# Rattus norvegicus Spout1, 28S rRNA (uridine-N(3))-methyltransferase [A0A0G2QC59]

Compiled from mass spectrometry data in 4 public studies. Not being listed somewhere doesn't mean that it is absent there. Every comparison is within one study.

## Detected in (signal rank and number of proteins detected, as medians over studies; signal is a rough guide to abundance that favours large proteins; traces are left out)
heart primordium  #3400 of 7200 (1 study)
primitive heart tube  #4000 of 7100 (1 study)
INS-1 cells  #3400 of 5000 (1 study)
NR8383 cells  #4000 of 6000 (1 study)
INS-1E cells  #5800 of 10000 (1 study)

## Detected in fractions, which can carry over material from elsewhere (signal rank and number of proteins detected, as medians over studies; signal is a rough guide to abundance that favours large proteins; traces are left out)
INS-1E cells, nucleus  #2200 of 9300 (1 study)

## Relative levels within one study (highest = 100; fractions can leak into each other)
fractions of INS-1E cells: nucleus 100, membranes 19, whole 14, cytoplasm 2

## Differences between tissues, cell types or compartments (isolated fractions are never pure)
nucleus vs total lysate [Rattus norvegicus INS-1E cells]: 6.5-fold higher (n=3)